## Fibulin 7 (FBLN7), Bos taurus [F1MEW5]

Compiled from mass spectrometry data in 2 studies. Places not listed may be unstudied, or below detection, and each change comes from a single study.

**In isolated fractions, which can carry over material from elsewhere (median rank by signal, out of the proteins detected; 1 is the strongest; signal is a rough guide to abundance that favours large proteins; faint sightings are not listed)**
articular cartilage, culture medium — #36 of 470 (1 study)

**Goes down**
culture medium of knee articular cartilage explants from 1-2-week-old calves; TNFα/IL-6/sIL-6R cytokines vs untreated: 2.3-fold (n=3)
culture medium of knee articular cartilage explants from 1-2-week-old calves; injury plus cytokines vs untreated: 1.9-fold (n=3)

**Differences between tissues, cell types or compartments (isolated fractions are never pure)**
Bos taurus decellularized extracellular matrix; ovarian cortex vs ovarian medulla: 1.8-fold lower (n=10)